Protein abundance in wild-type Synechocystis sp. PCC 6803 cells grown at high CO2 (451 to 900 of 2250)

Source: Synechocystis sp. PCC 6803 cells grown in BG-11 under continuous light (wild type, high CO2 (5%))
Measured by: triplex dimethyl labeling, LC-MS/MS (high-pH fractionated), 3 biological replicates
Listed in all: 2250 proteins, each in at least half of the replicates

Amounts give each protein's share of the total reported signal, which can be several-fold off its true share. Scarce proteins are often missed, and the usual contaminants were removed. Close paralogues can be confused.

gene or accession,protein id,protein,abundance (ppm)
dapF,P74667,Diaminopimelate epimerase,320
slr1044,slr1044,"methyl-accepting chemotaxis protein, required for the biogenesis of thick pilli",320
slr0907,slr0907,unknown protein,320
sll0042,sll0042,methyl-accepting chemotaxis protein for positive phototaxis,320
ssl2296,P73790,Putative pterin-4-alpha-carbinolamine dehydratase,310
purH,P74741,Bifunctional purine biosynthesis protein PurH,310
petD,P27589,Cytochrome b6-f complex subunit 4,310
recA,P74737,Protein RecA,310
slr1097,slr1097,Slr1097 protein,310
infC,P72874,Translation initiation factor IF-3,310
gloA,Q55595,Probable lactoylglutathione lyase,310
pyrR,Q55758,Bifunctional protein PyrR,300
ssl0242,ssl0242,Ssl0242 protein,300
slr1410,P73595,Uncharacterized WD repeat-containing protein slr1410,300
slr1513,P73954,Membrane-associated protein slr1513,300
sll0858,sll0858,Sll0858 protein,300
slr0148,slr0148,Ferredoxin,300
sll1526,P74360,Uncharacterized protein sll1526,300
slr1763,slr1763,probable methyltransferase,300
slr1968,slr1968,unknown protein,290
cpcS2,P73092,Chromophore lyase CpcS/CpeS 2,290
slr1796,P72804,Thylakoid membrane protein slr1796,290
psbE,P09190,Cytochrome b559 subunit alpha,290
slr1205,slr1205,"similar to chlorobenzene dioxygenase, ferredoxin component",290
clpB1,P74459,Chaperone protein ClpB 1,290
slr0659,slr0659,oligopeptidase A,290
psb34,P74067,Photosystem II assembly protein Psb34,290
acsF1,P72584,Magnesium-protoporphyrin IX monomethyl ester [oxidative] cyclase 1,290
slr0942,P74308,Aldo/keto reductase slr0942,290
ispG,P73672,4-hydroxy-3-methylbut-2-en-1-yl diphosphate synthase (ferredoxin),290
pgl,P74618,6-phosphogluconolactonase,290
slr1900,slr1900,Slr1900 protein,280
dnaN,P72856,Beta sliding clamp,280
rnj,P54123,Ribonuclease J,280
infA,P73301,Translation initiation factor IF-1,280
cysK,P73410,Cysteine synthase,280
sll1213,sll1213,GDP-fucose synthetase,280
slr0039,Q55458,Uncharacterized protein slr0039,280
trpB,Q59992,Tryptophan synthase beta chain,280
sigA,P74565,RNA polymerase sigma factor SigA,280
rre1,P72781,Response regulator Rre1,280
sll1550,sll1550,probable porin,280
mtnP,P0DJF8,S-methyl-5'-thioadenosine phosphorylase,280
sll1951,P73817,S-layer protein,280
slr1104,slr1104,Slr1104 protein,280
slr1628,slr1628,Slr1628 protein,280
pdxJ,P72776,Pyridoxine 5'-phosphate synthase,280
slr1694,slr1694,expression activator appA homolog,280
slr1702,slr1702,Slr1702 protein,270
ssl0294,P74786,UPF0426 protein ssl0294,270
sll0230,P72699,UPF0045 protein sll0230,270
slr1409,P73594,WD repeat-containing protein slr1409,270
sll0006,sll0006,putative aminotransferase,270
purC,P73471,Phosphoribosylaminoimidazole-succinocarboxamide synthase,270
sll0039,sll0039,"positive phototaxis protein, two-component response regulator CheY subfamily",270
sll1667,sll1667,"periplasmic protein, similar to mitochondrial outer membrane 72K protein",270
sll0626,sll0626,putative neutral invertase,270
slr1263,slr1263,Slr1263 protein,270
ndhO,P74771,NAD(P)H-quinone oxidoreductase subunit O,270
sll0208,Q55688,Aldehyde decarbonylase,270
sll0051,sll0051,Sll0051 protein,270
sll0854,sll0854,Sll0854 protein,270
slr0650,slr0650,Slr0650 protein,260
ppc,P74299,Phosphoenolpyruvate carboxylase,260
sll0645,sll0645,unknown protein,260
sll1961,sll1961,Sll1961 protein,260
slr0740,slr0740,Slr0740 protein,260
purB,P74384,Adenylosuccinate lyase,260
slr0208,slr0208,peptidylprolyl isomerase,260
metH,Q55786,Methionine synthase,260
sll1680,sll1680,peptide-methionine (R)-S-oxide reductase,260
prfA,P74707,Peptide chain release factor 1,260
glgA2,P72623,Probable glycogen synthase 2,250
slr0891,slr0891,N-acetylmuramoyl-L-alanine amidase,250
sll1218,sll1218,hypothetical protein YCF39,250
sll0602,sll0602,Sll0602 protein,250
slr0257,slr0257,periplasmic carboxyl-terminal protease,250
sll1292,sll1292,two-component response regulator CheY subfamily,250
minD,Q55900,Septum site-determining protein MinD,250
slr0962,slr0962,unknown protein,250
slr1940,slr1940,"periplasmic protein, function unknown",250
crtQ,P74306,Zeta-carotene desaturase,250
sll0166,sll0166,a fusion protein between uroporphyrinogen-III C-methyltransferase (CobA/CorA) and uroporphyrinogen-III synthase (HemD),250
sll1618,sll1618,Sll1618 protein,240
glyQ,Q55716,Glycine--tRNA ligase alpha subunit,240
zam,Q46363,Acetazolamide conferring resistance protein zam,240
sll1181,sll1181,similar to hemolysin secretion protein,240
slr0260,slr0260,cob(I)alamin adenosyltransferase,240
slr1576,slr1576,unknown protein,240
ssl2781,ssl2781,Ssl2781 protein,240
sll0830,Q55421,Elongation factor G-like protein,240
sll1053,sll1053,Sll1053 protein,240
slr1794,slr1794,probable anion transporting ATPase,240
sll1568,sll1568,fibrillin,240
ssr3341,ssr3341,Ssr3341 protein,240
folB,P74342,Probable dihydroneopterin aldolase,240
sll1453,sll1453,nitrate/nitrite transport system ATP-binding protein,240
gltX,Q55778,Glutamate--tRNA ligase,240
gyrB,P77966,DNA gyrase subunit B,240
slr0051,slr0051,periplasmic beta-type carbonic anhydrase,230
dapB,P72642,4-hydroxy-tetrahydrodipicolinate reductase,230
sepF,P73376,Cell division protein SepF,230
cpcS1,P73747,Chromophore lyase CpcS/CpeS 1,230
ffh,P74214,Signal recognition particle protein,230
hisD,P73058,Histidinol dehydrogenase,230
sll0596,sll0596,Sll0596 protein,230
sll0997,P73126,Probable thylakoid lumen protein sll0997,230
sll0735,sll0735,Sll0735 protein,230
sll1180,sll1180,toxin secretion ABC transporter ATP-binding protein,230
slr1035,slr1035,Slr1035 protein,230
acsA,Q55404,Acetyl-coenzyme A synthetase,230
purE,Q55498,N5-carboxyaminoimidazole ribonucleotide mutase,230
sll1343,sll1343,aminopeptidase,230
dfa1,Q55393,Diflavin flavoprotein A 1,230
gltA,Q59977,Citrate synthase,230
ureA,P73796,Urease subunit gamma,230
sll0723,sll0723,unknown protein,230
cphB,P73832,Cyanophycinase,220
slr0909,slr0909,unknown protein,220
ureB,P74386,Urease subunit beta,220
sll0172,sll0172,"periplasmic protein, function unknown",220
slr0242,slr0242,bacterioferritin comigratory protein homolog,220
slr1042,slr1042,two-component response regulator CheY subfamily,220
sll1305,sll1305,probable hydrolase,220
slr1970,slr1970,Slr1970 protein,220
dxs,P73067,1-deoxy-D-xylulose-5-phosphate synthase,220
argB,P73326,Acetylglutamate kinase,220
phaP,P73545,Phasin PhaP,220
slr0369,slr0369,RND multidrug efflux transporter,220
pdxH,P74211,Pyridoxine/pyridoxamine 5'-phosphate oxidase,220
slr1103,slr1103,Slr1103 protein,220
slr0782,Q55629,L-amino acid dehydrogenase,220
sll1532,sll1532,Sll1532 protein,220
sll0064,sll0064,"periplasmic protein, putative polar amino acid transport system substrate-binding protein",220
sll1757,sll1757,Sll1757 protein,220
slr0250,slr0250,Slr0250 protein,220
purL,P72644,Phosphoribosylformylglycinamidine synthase subunit PurL,220
opcA,P73720,Putative OxPP cycle protein OpcA,220
rplT,P48957,Large ribosomal subunit protein bL20,220
slr0055,slr0055,anthranilate synthase component II,220
dnaK1,Q55154,Chaperone protein dnaK1,210
sll1911,sll1911,Sll1911 protein,210
hisA,P74561,1-(5-phosphoribosyl)-5-[(5-phosphoribosylamino)methylideneamino] imidazole-4-carboxamide isomerase,210
ndbB,P73735,Demethylphylloquinone reductase NdbB,210
slr2101,slr2101,Slr2101 protein,210
kaiB1,P74645,Circadian clock oscillator protein KaiB1,210
pyrG,P74208,CTP synthase,210
sll1688,sll1688,threonine synthase,210
sll0103,Q55874,Uncharacterized protein sll0103,210
sphX,Q55200,Protein SphX,210
sll1484,sll1484,type 2 NADH dehydrogenase,210
slr0171,slr0171,photosystem I assembly related protein Ycf37,210
purD,P74232,Phosphoribosylamine--glycine ligase,210
rbcR,P73123,Probable RuBisCO transcriptional regulator,210
sll1080,sll1080,ABC transport system substrate-binding protein,200
slr1331,slr1331,periplasmic processing protease,200
slr0769,slr0769,Slr0769 protein,200
murE,Q55469,"UDP-N-acetylmuramoyl-L-alanyl-D-glutamate--2,6-diaminopimelate ligase",200
slr1668,slr1668,"periplasmic protein, function unknown (target gene of sycrp1)",200
sll0661,sll0661,hypothetical protein YCF35,200
slr1958,slr1958,unknown protein,200
slr1666,slr1666,pleiotropic regulatory protein homolog,200
alaS,P74423,Alanine--tRNA ligase,200
slr0841,slr0841,"periplasmic protein, function unknown",200
slr1124,slr1124,phosphoglycerate mutase,200
thrS,Q55806,Threonine--tRNA ligase,200
fda,P74309,Fructose-bisphosphate aldolase class 1,200
fusB,P74228,Elongation factor G 2,200
sll1239,sll1239,unknown protein,200
rpsL,P74230,Small ribosomal subunit protein uS12,200
slr1407,slr1407,unknown protein,190
gshB,P73493,Glutathione synthetase,190
sll0470,sll0470,Sll0470 protein,190
ssr2857,ssr2857,mercuric transport protein periplasmic component precursor,190
slr0110,slr0110,Slr0110 protein,190
ileS,P73505,Isoleucine--tRNA ligase,190
slr0376,slr0376,Slr0376 protein,190
sll0601,P55175,Deaminated glutathione amidase,190
rne,P72656,Ribonuclease E,190
hisC,P73807,Histidinol-phosphate aminotransferase,190
apt,P73935,Adenine phosphoribosyltransferase,180
sll1885,sll1885,unknown protein,180
leuA,P48576,2-isopropylmalate synthase,180
slr1772,slr1772,"probable hydrolase, periplasmic protein",180
sll1027,sll1027,NADH-dependent glutamate synthase small subunit,180
argH,P73257,Argininosuccinate lyase,180
ssl2595,ssl2595,Ssl2595 protein,180
sll0756,sll0756,unknown protein,180
slr1055,slr1055,magnesium protoporphyrin IX chelatase subunit H,180
phaA,P73825,Acetyl-CoA acetyltransferase,180
slr1266,slr1266,Slr1266 protein,180
slr1043,slr1043,similar to chemotaxis protein CheW,180
slr1338,slr1338,Slr1338 protein,180
sll1891,sll1891,unknown protein,170
sll0162,sll0162,Sll0162 protein,170
pstB1,Q55196,Phosphate import ATP-binding protein PstB 1,170
slr0575,Q55403,Thylakoid membrane protein slr0575,170
sll1949,sll1949,unknown protein,170
psbL,Q55354,Photosystem II reaction center protein L,170
slr1541,slr1541,Slr1541 protein,170
sll0185,sll0185,Sll0185 protein,170
sll0923,sll0923,unknown protein,170
guaA,P49057,GMP synthase [glutamine-hydrolyzing],170
cpcF,P72652,Phycocyanin alpha phycocyanobilin lyase CpcF,170
rplU,P74266,Large ribosomal subunit protein bL21,170
sll1682,sll1682,alanine dehydrogenase,170
rbfA,Q55625,Ribosome-binding factor A,170
gyrA,Q55738,DNA gyrase subunit A,170
slr0191,slr0191,"amidase enhancer, periplasmic protein",170
ycf4,P72705,Photosystem I assembly protein Ycf4,170
sll0755,Q55624,Putative peroxiredoxin sll0755,170
mtnA,P74497,Methylthioribose-1-phosphate isomerase,170
asnS,P52276,Asparagine--tRNA ligase,170
sll1033,sll1033,probable protein phosphatase,170
slr0600,slr0600,NADP-thioredoxin reductase,170
hisG,Q55503,ATP phosphoribosyltransferase,170
slr2088,slr2088,acetohydroxy acid synthase,170
deoC,P73618,Deoxyribose-phosphate aldolase,170
folD,Q55626,Bifunctional protein FolD,170
topA,P73810,DNA topoisomerase 1,170
thrC,P74193,Threonine synthase,170
txlA,P73920,Thiol:disulfide interchange protein TxlA homolog,160
sll0518,sll0518,unknown protein,160
gpmI,P74507,"2,3-bisphosphoglycerate-independent phosphoglycerate mutase",160
slr2048,slr2048,"periplasmic protein, function unknown",160
slr1732,slr1732,Slr1732 protein,160
sll0136,sll0136,aminopeptidase P,160
glmU,Q55504,Bifunctional protein GlmU,160
trpS,P73655,Tryptophan--tRNA ligase,160
slr1856,slr1856,phosphoprotein substrate of icfG gene cluster,160
argF,Q55497,Ornithine carbamoyltransferase,160
slr0635,slr0635,Slr0635 protein,160
slr0326,slr0326,Slr0326 protein,160
ssr1698,ssr1698,Ssr1698 protein,160
ssl3044,ssl3044,probable ferredoxin,160
sll0764,sll0764,urea transport system ATP-binding protein,160
slr0049,Q55131,Carboxyaminopropylagmatine dehydrogenase,160
slr1724,slr1724,Slr1724 protein,160
sll0577,sll0577,Sll0577 protein,160
sll1981,sll1981,acetolactate synthase,160
slr0876,slr0876,Slr0876 protein,160
slr1342,slr1342,Slr1342 protein,150
slr0537,Q55480,Uncharacterized sugar kinase slr0537,150
sll0493,sll0493,Sll0493 protein,150
slr2070,slr2070,Slr2070 protein,150
slr1223,P73467,Epimerase family protein slr1223,150
slr1139,P73263,Thioredoxin-like protein slr1139,150
sll0886,sll0886,Sll0886 protein,150
rpmI,P48959,Large ribosomal subunit protein bL35,150
ispF,P73426,"2-C-methyl-D-erythritol 2,4-cyclodiphosphate synthase",150
asd,Q55512,Aspartate-semialdehyde dehydrogenase,150
slr1557,slr1557,Slr1557 protein,150
slr1617,slr1617,similar to UDP-glucose 4-epimerase,150
sll0038,sll0038,"positive phototaxis protein, two-component response regulator PatA subfamily",150
mrp,P53383,Iron-sulfur cluster carrier protein,150
slr1240,slr1240,unknown protein,150
slr1275,slr1275,Slr1275 protein,150
slr0624,slr0624,UDP-N-acetylglucosamine 2-epimerase,150
yidC,P74155,Membrane protein insertase YidC,150
sll1388,P74148,Universal stress protein Sll1388,150
fur,P74739,Ferric uptake regulation protein,150
minE,Q55899,Putative cell division topological specificity factor,150
ndhF,Q55429,NAD(P)H-quinone oxidoreductase chain 5,150
gdhA,P54386,NADP-specific glutamate dehydrogenase,150
slr2143,slr2143,L-cysteine/cystine lyase,150
serS,P73201,Serine--tRNA ligase,150
sll0558,P72583,Ycf53-like protein,150
ftrV,Q55781,"Ferredoxin-thioredoxin reductase, variable chain",150
atpB,P27178,ATP synthase subunit a,150
sll0553,sll0553,Sll0553 protein,150
slr1239,slr1239,pyridine nucleotide transhydrogenase alpha subunit,150
sll0381,sll0381,Sll0381 protein,150
ccmK3,P73406,Carboxysome shell protein CcmK3,150
slr1612,slr1612,Slr1612 protein,150
sll1182,sll1182,cytochrome b6-f complex alternative iron-sulfur subunit (Rieske iron sulfur protein),150
slr0929,slr0929,"chromosome partitioning protein, ParA family",140
slr1740,slr1740,oligopeptide binding protein of ABC transporter,140
slr0076,Q55792,Iron-sulfur cluster assembly SufBD family protein slr0076,140
aroE,P74591,Shikimate dehydrogenase (NADP(+)),140
slr1470,slr1470,Slr1470 protein,140
fabD,P73242,Malonyl CoA-acyl carrier protein transacylase,140
sll1892,sll1892,unknown protein,140
minC,Q55901,Probable septum site-determining protein MinC,140
slr1196,slr1196,"periplasmic protein, function unknown",140
slr1768,slr1768,unknown protein,140
proA1,P54902,Gamma-glutamyl phosphate reductase 1,140
slr0114,slr0114,putative PP2C-type protein phosphatase,140
sll1289,sll1289,Sll1289 protein,140
bipA,P72749,Large ribosomal subunit assembly factor BipA,140
glbN,P73925,Group 1 truncated hemoglobin GlbN,140
sll1735,P73392,Uncharacterized protein sll1735,140
sll0301,sll0301,Sll0301 protein,140
sll1734,sll1734,"protein involved in low CO2-inducible, high affinity CO2 uptake",140
purF,Q55621,Amidophosphoribosyltransferase,140
malQ,P72785,4-alpha-glucanotransferase,140
slr1161,slr1161,Slr1161 protein,140
secE,P38382,Protein translocase subunit SecE,140
sll0053,sll0053,biotin carboxylase,140
proC,P74572,Pyrroline-5-carboxylate reductase,140
murA,Q55673,UDP-N-acetylglucosamine 1-carboxyvinyltransferase,140
aroC,P23353,Chorismate synthase,140
sll0108,P54147,Putative ammonium transporter sll0108,140
slr0362,slr0362,Slr0362 protein,140
sll1308,sll1308,probable oxidoreductase,130
hemA,P28463,Glutamyl-tRNA reductase,130
pds,P29273,Phytoene dehydrogenase,130
sll1109,sll1109,Sll1109 protein,130
slr1194,slr1194,Slr1194 protein,130
ccmL,P72759,Carboxysome shell vertex protein CcmL,130
sll1594,sll1594,"ndhF3 operon transcriptional regulator, LysR family protein",130
rpmG,P48958,Large ribosomal subunit protein bL33,130
dfa3,P74373,Putative diflavin flavoprotein A 3,130
leuD,P74207,3-isopropylmalate dehydratase small subunit,130
slr0721,slr0721,malic enzyme,130
slr2089,slr2089,squalene-hopene-cyclase,130
slr1102,slr1102,Slr1102 protein,130
gpsA,P73033,Glycerol-3-phosphate dehydrogenase [NAD(P)+],130
slr1618,slr1618,unknown protein,130
slr5051,slr5051,unknown protein,130
tgt,Q55983,Queuine tRNA-ribosyltransferase,130
slr1661,slr1661,Slr1661 protein,130
slr0583,slr0583,similar to GDP-fucose synthetase,130
aroB,P73997,3-dehydroquinate synthase,130
slr1567,slr1567,unknown protein,130
slr0606,slr0606,Slr0606 protein,130
slr1609,slr1609,long-chain-fatty-acid CoA ligase,130
mdh,Q55383,Malate dehydrogenase,120
slr1098,slr1098,Slr1098 protein,120
sll0995,sll0995,Sll0995 protein,120
ggpS,P74258,Glucosylglycerol-phosphate synthase,120
slr0657,slr0657,aspartate kinase,120
sll0931,sll0931,Sll0931 protein,120
purQ,Q55843,Phosphoribosylformylglycinamidine synthase subunit PurQ,120
sll0873,P73562,Carboxyaminopropylagmatine decarboxylase,120
sll0712,sll0712,cysteine synthase,120
slr0168,slr0168,unknown protein,120
slr0333,slr0333,unknown protein,120
ssl3549,ssl3549,Ssl3549 protein,120
slr1857,slr1857,isoamylase,120
slr0869,slr0869,Slr0869 protein,120
sll1233,sll1233,Sll1233 protein,120
sll1054,sll1054,Sll1054 protein,120
slr0993,slr0993,putative peptidase,120
dapA,Q55513,4-hydroxy-tetrahydrodipicolinate synthase,120
slr0267,slr0267,Ribosome biogenesis GTPase A,120
sll0016,sll0016,probable membrane-bound lytic transglycosylase A,120
chlD,P72772,Magnesium-chelatase subunit ChlD,120
secD,Q55610,Protein translocase subunit SecD,120
sll1775,sll1775,Sll1775 protein,120
sll1528,sll1528,unknown protein,120
slr0630,slr0630,Slr0630 protein,120
sll0585,sll0585,Sll0585 protein,120
sll1620,sll1620,Sll1620 protein,120
sll1773,P73623,"Putative quercetin 2,3-dioxygenase sll1773",120
slr0065,slr0065,Slr0065 protein,120
sll1693,sll1693,Sll1693 protein,120
sll0471,sll0471,Sll0471 protein,120
sll1426,sll1426,unknown protein,120
slr1659,slr1659,Slr1659 protein,120
sll0524,sll0524,Sll0524 protein,110
slr0006,slr0006,unknown protein,110
murF,P45450,UDP-N-acetylmuramoyl-tripeptide--D-alanyl-D-alanine ligase,110
slr1753,slr1753,Slr1753 protein,110
sbpA,Q01903,Sulfate-binding protein,110
sll1709,sll1709,3-ketoacyl-acyl carrier protein reductase,110
slr0678,P72942,Putative biopolymer transport protein ExbD,110
ddl,P73632,D-alanine--D-alanine ligase,110
slr0146,slr0146,Slr0146 protein,110
slr0298,slr0298,FraH protein homolog,110
slr0719,slr0719,unknown protein,110
ccaA,Q54735,Carbonic anhydrase,110
slr0233,P52232,Thioredoxin-like protein slr0233,110
pstB2,Q55195,Phosphate import ATP-binding protein PstB 2,110
slr0607,slr0607,Slr0607 protein,110
slr1982,slr1982,two-component response regulator CheY subfamily,110
sll5080,sll5080,non-heme chloroperoxidase,110
sll1542,sll1542,Sll1542 protein,110
sll0813,sll0813,cytochrome c oxidase subunit II,110
slr0912,slr0912,unknown protein,110
fabZ,P73848,3-hydroxyacyl-[acyl-carrier-protein] dehydratase FabZ,110
slr1861,slr1861,probable sigma regulatory factor,110
slr1828,slr1828,"ferredoxin, petF-like protein",110
slr1881,slr1881,ATP-binding subunit of the ABC-type Nat permease for neutral amino acids,110
slr0609,slr0609,47 kD protein,110
slr1299,slr1299,UDP-glucose dehydrogenase,110
sll1456,sll1456,unknown protein,110
slr0825,slr0825,probable peptidase,110
slr1437,slr1437,unknown protein,110
slr2004,slr2004,"periplasmic protein, function unknown",110
slr0287,slr0287,Slr0287 protein,110
slr2122,slr2122,Slr2122 protein,110
lysS,P73443,Lysine--tRNA ligase,110
slr0677,P72941,Putative biopolymer transport protein ExbB-like 2,100
sll1064,sll1064,Sll1064 protein,100
trpC,Q55508,Indole-3-glycerol phosphate synthase,100
ssr0657,ssr0657,Ssr0657 protein,100
dtd3,P73335,D-aminoacyl-tRNA deacylase,100
trpE,P20170,Anthranilate synthase component 1,100
sll1186,sll1186,Sll1186 protein,100
lepA,P74751,Elongation factor 4,100
slr0398,slr0398,unknown protein,100
gmk,P72648,Guanylate kinase,100
sll1020,sll1020,probable glycosyltransferase,100
slr0144,slr0144,Slr0144 protein,100
ssl0105,ssl0105,hypothetical protein,100
slr2071,slr2071,unknown protein,100
slr1818,slr1818,Slr1818 protein,100
slr1167,P74246,Uncharacterized oxidoreductase slr1167,100
thyX,P73053,Flavin-dependent thymidylate synthase,100
slr1391,slr1391,unknown protein,100
hemH,P54225,Ferrochelatase,100
hisF,P74106,Imidazole glycerol phosphate synthase subunit HisF,100
sll0221,sll0221,bacterioferritin comigratory protein,99
prs,Q55848,Ribose-phosphate pyrophosphokinase,99
sll1628,sll1628,Sll1628 protein,98
slr1505,slr1505,unknown protein,98
slr1150,slr1150,unknown protein,98
sll0374,sll0374,urea transport system ATP-binding protein,97
slr0074,Q55790,Iron-sulfur cluster assembly SufBD family protein slr0074,97
sll0086,Q55794,Putative arsenical pump-driving ATPase,97
plsX,P73950,Phosphate acyltransferase,96
sll0069,sll0069,Sll0069 protein,96
slr0605,slr0605,Slr0605 protein,95
argC,P54899,N-acetyl-gamma-glutamyl-phosphate reductase,94
sll0163,Q55563,Uncharacterized WD repeat-containing protein sll0163,94
sll0749,sll0749,Sll0749 protein,94
ppk,Q55898,Polyphosphate kinase,94
slr1233,slr1233,succinate dehydrogenase flavoprotein subunit,94
slr0477,slr0477,phosphoribosylglycinamide formyltransferase,93
dxr,Q55663,1-deoxy-D-xylulose 5-phosphate reductoisomerase,93
slr1127,slr1127,unknown protein,92
slr0518,slr0518,similar to alpha-L-arabinofuranosidase B,92
sll0487,sll0487,Sll0487 protein,92
sll0981,sll0981,unknown protein,92
slr1207,slr1207,Slr1207 protein,91
slr0111,slr0111,unknown protein,91
slr0835,slr0835,MoxR protein homolog,91
sll0209,Q55687,Long-chain acyl-[acyl-carrier-protein] reductase,90
sll0623,sll0623,unknown protein,90
trpA,P77960,Tryptophan synthase alpha chain,89
ssl5113,ssl5113,unknown protein,89
ftsH1,P73179,ATP-dependent zinc metalloprotease FtsH 1,89
pfkA1,P72830,ATP-dependent 6-phosphofructokinase 1,89
def,P73441,Peptide deformylase,89
ftrC,Q55389,"Ferredoxin-thioredoxin reductase, catalytic chain",89
slr1173,slr1173,Slr1173 protein,89
sll0157,sll0157,Sll0157 protein,88
sll0413,sll0413,Sll0413 protein,88
aroA,Q59975,3-phosphoshikimate 1-carboxyvinyltransferase,88
ycf39,P74429,Photosystem II assembly factor Ycf39,88